Hexd – Hexosaminidase D, Mus musculus

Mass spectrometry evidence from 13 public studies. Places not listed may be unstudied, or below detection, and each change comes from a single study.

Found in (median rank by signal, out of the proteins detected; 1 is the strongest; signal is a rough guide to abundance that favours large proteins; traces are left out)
* mini-oocytes: no. 2800 of 6000 (1 study)
* quadriceps muscle: no. 2800 of 4000 (1 study)
* cerebral cortex: no. 3900 of 7000 (1 study)
* hippocampus: no. 3900 of 6600 (1 study)
* brain: no. 4000 of 6600 (3 studies, 3900 to 5400)
* MII oocytes: no. 3600 of 5200 (2 studies)
* hypothalamus: no. 4300 of 6300 (1 study)
* retina: no. 5000 of 7500 (2 studies, 4700 to 5200)
* striatum: no. 5900 of 8800 (1 study)

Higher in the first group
* 4F mini-oocytes (day 21) vs in vivo fully grown oocytes [oocyte-like cells (mini-oocytes) induced in culture from mouse embryonic stem cells vs fully grown oocytes collected from ovaries of mice]: 1.9x (n=3)

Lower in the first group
* low arginine vs normal arginine medium, both with DMSO [mouse MBEC4 brain microvascular endothelial cells]: 1.5x (n=3)
* postnatal day 5 vs day 2 [oocytes isolated from mouse ovaries]: quantified only in P2 (n=6)